**Bos taurus Aldehyde dehydrogenase (ALDH3A2) [A0A3Q1LJ52]**

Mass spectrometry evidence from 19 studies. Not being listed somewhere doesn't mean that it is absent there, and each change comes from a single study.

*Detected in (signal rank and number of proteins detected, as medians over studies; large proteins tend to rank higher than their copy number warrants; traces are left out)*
• kidney  #430 of 5200 (1 study)
• anterior pituitary  #460 of 3800 (1 study)
• cumulus cells  #520 of 2100 (1 study)
• myoblasts  #990 of 4800 (1 study)
• testis  #960 of 4400 (1 study)
• corpus luteum  #650 of 1700 (1 study)
• embryo  #720 of 1700 (1 study)
• 4-6 cell embryo  #780 of 1600 (1 study)
• 8-12 cell embryo  #770 of 1600 (1 study)
• arcuate nucleus  #1300 of 4300 (1 study)
• cerebral cortex  #790 of 1200 (1 study)
• granulosa cells  #1500 of 4100 (1 study)
• endometrial epithelial cells  #1100 of 1700 (1 study)
• blastocyst  #1400 of 2000 (1 study)
• submandibular gland  #2100 of 3100 (1 study)
• rumen epithelium  #2100 of 3000 (1 study)

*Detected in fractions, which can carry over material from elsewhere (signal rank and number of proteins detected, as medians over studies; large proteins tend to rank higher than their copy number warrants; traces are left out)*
• oviduct, decellularized extracellular matrix  #170 of 2500 (1 study)
• lens cortex, insoluble fraction  #130 of 1200 (1 study)
• ovarian medulla, decellularized extracellular matrix  #200 of 2200 (1 study)
• ovarian cortex, decellularized extracellular matrix  #220 of 1900 (1 study)
• uterine fluid, extracellular vesicles  #200 of 1200 (1 study)
• heart, mitochondria  #400 of 3500 (1 study)
• rod outer segments, membranes  #450 of 2900 (1 study)

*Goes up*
• corpus luteum of German Fleckvieh dairy cows | pregnancy month >7 vs month 1-2 | 2.3x (n=8)
• primary bovine myoblast lines derived from skeletal muscle and expanded in culture | conventional differentiation medium vs undifferentiated myoblasts in myoblast medium | 2.1x (n=2)

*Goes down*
• pools of 4 in vivo-developed embryos from Holstein donor cows | blastocyst vs 8-12 cell stage | 3.8x (n=4)

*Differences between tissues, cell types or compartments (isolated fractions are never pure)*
• insoluble fraction of lens cortex fiber cells from bovine lenses | outer cortex region 2 vs inner cortex | 22x higher (n=4)